Homo sapiens PPIAL4C (Peptidyl-prolyl cis-trans isomerase A-like 4C)

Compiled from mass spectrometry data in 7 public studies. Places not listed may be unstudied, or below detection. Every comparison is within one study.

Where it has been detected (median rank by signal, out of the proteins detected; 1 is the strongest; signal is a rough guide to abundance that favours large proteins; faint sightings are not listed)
aortic smooth muscle cells	rank 31 of 5300 (1 study)
motor cortex	rank 710 of 3000 (1 study)
spleen	rank 1600 of 3200 (1 study)
BJ-5ta cells	rank 3500 of 6400 (1 study)

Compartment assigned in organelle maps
cytosol	SGBS adipocytes, SGBS preadipocytes

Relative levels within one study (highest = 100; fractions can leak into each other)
Hep3B cells 100, HLE cells 70, HuH-1 cells 69, PLC/PRF/5 cells 69, down to HepG2 cells 32
Hep3B cells 100, HLE cells 70, HuH-1 cells 70, PLC/PRF/5 cells 69, down to HepG2 cells 32

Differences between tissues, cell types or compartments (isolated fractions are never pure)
Homo sapiens; HepG2 cells vs PH5CH hepatocytes: 1.6-fold lower (n=3)